**C1orf87 Uncharacterized protein C1orf87, Homo sapiens**

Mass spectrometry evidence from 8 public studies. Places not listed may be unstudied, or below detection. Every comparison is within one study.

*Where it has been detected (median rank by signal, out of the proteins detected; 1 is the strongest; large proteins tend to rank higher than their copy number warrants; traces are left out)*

- air-liquid interface bronchial epithelial cultures (Homo sapiens with Rhinovirus C) | rank 320 of 1900 (1 study)
- small airway | rank 380 of 2600 (1 study)
- lung airway cells | rank 390 of 1500 (1 study)
- nasal epithelium ALI culture | rank 790 of 4300 (1 study)
- nasal epithelium ALI culture (Homo sapiens with Severe acute respiratory syndrome coronavirus 2) | rank 820 of 4300 (1 study)
- honeycomb cyst airway | rank 740 of 3500 (1 study)
- bronchoalveolar lavage fluid | rank 890 of 4600 (1 study)
- NT2-D1 cells | rank 2800 of 4800 (1 study)
- bronchial epithelial cells | rank 2600 of 3700 (1 study)

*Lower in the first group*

- STIL vs FOXJ1-negative epithelium, in laser-microdissected epithelial cells from human fallopian tube lesions and high-grade serous carcinoma: 2.5x (n=8)

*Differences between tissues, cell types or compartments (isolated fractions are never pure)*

- FOXJ1-positive vs FOXJ1-negative epithelium, in laser-microdissected epithelial cells from human fallopian tube lesions and high-grade serous carcinoma: 2.7x higher (n=25)